pgk2 (2-phosphoglycerate kinase) in Methanococcus maripaludis

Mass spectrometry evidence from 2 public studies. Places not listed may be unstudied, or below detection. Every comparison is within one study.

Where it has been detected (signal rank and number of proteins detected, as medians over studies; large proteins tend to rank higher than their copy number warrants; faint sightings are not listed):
• cultured cells [#450 of 900 (2 studies, 74 to 820)]
• cultured cells (Methanococcus maripaludis with Desulfovibrio vulgaris) [#2000 of 3000 (1 study)]

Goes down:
• HR2 coculture sample 300 vs ancestral coculture — syntrophic coculture of Methanococcus maripaludis and Desulfovibrio vulgaris — 5x (n=5)
• HR2 coculture sample 1000 vs ancestral coculture — syntrophic coculture of Methanococcus maripaludis and Desulfovibrio vulgaris — 4.2x (n=5)